**alaS – Alanine--tRNA ligase in Staphylococcus aureus**

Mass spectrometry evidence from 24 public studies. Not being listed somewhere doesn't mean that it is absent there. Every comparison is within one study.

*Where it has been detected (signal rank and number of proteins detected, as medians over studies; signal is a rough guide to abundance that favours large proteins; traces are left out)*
- cultured cells  rank 260 of 1300 (22 studies, middle half 170 to 370)

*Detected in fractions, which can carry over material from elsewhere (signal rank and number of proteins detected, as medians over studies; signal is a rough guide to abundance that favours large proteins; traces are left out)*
- cultured cells, insoluble fraction  rank 44 of 600 (1 study)

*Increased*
- A549 cell infection environment vs TSB medium — ciprofloxacin-resistant Staphylococcus aureus (strain NCTC 8325 background) — 2x (n=3)
- A549 cell infection environment vs TSB medium — ciprofloxacin-sensitive Staphylococcus aureus (strain NCTC 8325 background) — 1.6x (n=3)

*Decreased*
- crizotinib (0.5x MIC, 1 h) vs untreated — S. aureus Newman cultured in TSB — 1.6x (n=3)
- crizotinib (0.5x MIC, 2 h) vs untreated — S. aureus Newman cultured in TSB — 1.8x (n=3)
- 6 h vs 3 h of growth — secreted proteins from Staphylococcus aureus USA300 LAC cultures grown in TSB — 1.7x (n=4)
- cefazolin (16 µg/mL) vs untreated — Staphylococcus aureus USA300 JE2 cultures in BHI broth — 1.6x (n=3)
- TiO2 nanotube surface vs plain 3D-printed titanium surface — Staphylococcus aureus NCTC 8325 bacteria adhered to 3D-printed Ti-6Al-4V ELI surfaces for 8 h — 1.6x (n=3)

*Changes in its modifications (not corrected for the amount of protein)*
- S439 phosphorylation (Q2FXV9): stp deletion vs wild type, both at pH 5.5 — Staphylococcus aureus NCTC 8325 cells — 2.4x higher (n=4)
- S441 phosphorylation (Q2FXV9): stp deletion vs wild type, both at pH 5.5 — Staphylococcus aureus NCTC 8325 cells — 3.1x higher (n=4)